# PBANKA_0315200 (small nuclear ribonucleoprotein Sm D2, putative) in Plasmodium berghei

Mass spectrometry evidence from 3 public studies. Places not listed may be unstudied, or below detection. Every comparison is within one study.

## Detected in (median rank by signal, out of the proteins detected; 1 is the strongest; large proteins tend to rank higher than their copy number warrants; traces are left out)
zygotes [rank 660 of 1200 (1 study)]
schizonts [rank 1000 of 1800 (1 study)]

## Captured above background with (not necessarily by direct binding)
mCherry-PP1c pull-down vs wild-type control pull-down, in anti-RFP pull-downs from Plasmodium berghei ANKA gametocytes: 3.1-fold (n=5)